== nup35 Nucleoporin NUP35 in Danio rerio ==

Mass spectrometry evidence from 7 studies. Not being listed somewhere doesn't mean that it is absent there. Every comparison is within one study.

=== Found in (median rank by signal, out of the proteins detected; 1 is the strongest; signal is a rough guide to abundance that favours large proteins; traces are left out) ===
* brain	rank 540 of 800 (1 study)
* sperm	rank 1600 of 4700 (1 study)
* retina	rank 910 of 1300 (1 study)
* embryo	rank 2900 of 7700 (1 study)
* liver	rank 2600 of 5200 (1 study)
* larval trunk	rank 3600 of 6800 (1 study)
* PAC2 cells	rank 3500 of 6400 (1 study)